== MPP2 – MAGUK p55 scaffold protein 2 in Macaca fascicularis ==

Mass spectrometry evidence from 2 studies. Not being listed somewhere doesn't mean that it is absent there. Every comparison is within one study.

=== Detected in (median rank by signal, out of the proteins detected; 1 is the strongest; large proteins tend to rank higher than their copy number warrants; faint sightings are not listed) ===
  cerebral cortex [#1500 of 5300 (1 study)]
  spinal cord [#1700 of 5200 (1 study)]

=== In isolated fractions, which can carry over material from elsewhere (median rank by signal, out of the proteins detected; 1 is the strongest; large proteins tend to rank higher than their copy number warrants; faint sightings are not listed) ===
  cerebral cortex, synaptosomes [#1300 of 7900 (1 study)]